# PP_1070, Amino acid ABC transporter, permease protein in Pseudomonas putida [Q88NY3]

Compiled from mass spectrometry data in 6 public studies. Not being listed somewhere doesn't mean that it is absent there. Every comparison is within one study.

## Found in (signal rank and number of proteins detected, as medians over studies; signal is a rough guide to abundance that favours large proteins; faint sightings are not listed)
- cultured cells: #980 of 1900 (6 studies, 690 to 1300)

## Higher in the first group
- acetate vs glucose as carbon source [Pseudomonas putida KT2440 wild-type strain cultures]: 3.3x (n=3)
- high sugar mixture vs glucose minimal medium, evolved strain LSM1 [cells of engineered Pseudomonas putida KT2440 strains]: 2.1x (n=4)
- gacA E197K and fabB L77P double mutant vs parental strain, both grown in 100 mM acetate [genome-reduced Pseudomonas putida KT2440 SEM1.4 cells grown on acetate minimal medium]: 1.8x (n=4)